== pdeL (Cyclic di-GMP phosphodiesterase PdeL), Escherichia coli [P21514] ==

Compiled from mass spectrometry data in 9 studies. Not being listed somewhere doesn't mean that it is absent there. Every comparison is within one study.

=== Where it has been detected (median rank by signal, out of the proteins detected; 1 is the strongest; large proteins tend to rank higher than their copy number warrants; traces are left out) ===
• cultured cells [no. 1100 of 2000 (6 studies, 860 to 1300)]

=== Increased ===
• 5x rnpA49 amplification vs rnpA49 parent, both at 40 C, in Escherichia coli K-12 MG1655 cultures: 1.7x (n=2)

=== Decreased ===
• sdsR deletion vs wild type, in Escherichia coli K-12 MG1655 cells grown in Gutnick minimal medium and nitrogen-starved for 24 h: 2.2x (n=3)
• hfq deletion vs wild type, in Escherichia coli K-12 MG1655 cells grown in Gutnick minimal medium and nitrogen-starved for 24 h: 6x (n=3)
• nitroxoline-resistant mutant M1 vs wild type, in Escherichia coli ATCC 25922 grown to early stationary phase in Mueller-Hinton broth: quantified only in wild type (n=4)
• glucose plus casamino acids vs glucose only, wild type, in Escherichia coli BW25113 cells grown in M9 minimal medium: quantified only in WT glucose (n=3)
• tsp deletion vs wild type, in Escherichia coli K-12 MG1655 cells in late stationary phase LB culture: 3.8x (n=3)